Title: BT_3263 (deoxyribose-phosphate aldolase (EC 4.1.2.4) (2-deoxy-D-ribose 5-phosphate aldolase)) in Bacteroides thetaiotaomicron [Q8A2P2]

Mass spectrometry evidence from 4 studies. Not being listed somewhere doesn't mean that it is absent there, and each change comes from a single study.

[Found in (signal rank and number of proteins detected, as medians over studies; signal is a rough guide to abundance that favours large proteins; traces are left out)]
- cultured cells — no. 200 of 1900 (4 studies, 110 to 580)
- cultured cells (Bacteroides thetaiotaomicron with Agathobacter rectalis) — no. 530 of 2000 (1 study)

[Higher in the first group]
- whole cells of Bacteroides thetaiotaomicron VPI-5482 | BT1221 (G6PDH) deletion vs wild type | 1.6-fold (n=6)

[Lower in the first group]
- Bacteroides thetaiotaomicron VPI-5482 cultures in minimal medium | egg-white protein vs glucose as sole carbon source | 2.2-fold (n=3)
- Bacteroides thetaiotaomicron VPI-5482 cultures in minimal medium | mucin vs glucose as sole carbon source | 1.9-fold (n=3)
- Bacteroides thetaiotaomicron VPI-5482 cultures in minimal medium | soy protein vs glucose as sole carbon source | 2.1-fold (n=3)
- Bacteroides thetaiotaomicron VPI-5482 cultures in minimal medium | yeast protein vs glucose as sole carbon source | 2-fold (n=3)